## rpmD, Large ribosomal subunit protein uL30 in Bacteroides thetaiotaomicron [Q8A494]

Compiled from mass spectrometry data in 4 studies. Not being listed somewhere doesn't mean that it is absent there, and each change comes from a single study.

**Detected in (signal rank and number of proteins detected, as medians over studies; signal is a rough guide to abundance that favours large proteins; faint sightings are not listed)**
cultured cells [rank 120 of 2000 (3 studies, 40 to 170)]
cultured cells (Bacteroides thetaiotaomicron with Agathobacter rectalis) [rank 120 of 2000 (1 study)]

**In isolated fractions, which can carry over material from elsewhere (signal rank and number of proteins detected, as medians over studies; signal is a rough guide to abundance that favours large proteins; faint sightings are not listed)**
cultured cells, membranes [rank 300 of 3200 (1 study)]

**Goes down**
mucin vs glucose as sole carbon source, in Bacteroides thetaiotaomicron VPI-5482 cultures in minimal medium: 1.6× (n=3)
rokA deletion in ppGpp0 background vs ppGpp0 alone, in whole cells of Bacteroides thetaiotaomicron VPI-5482: 2.2× (n=6)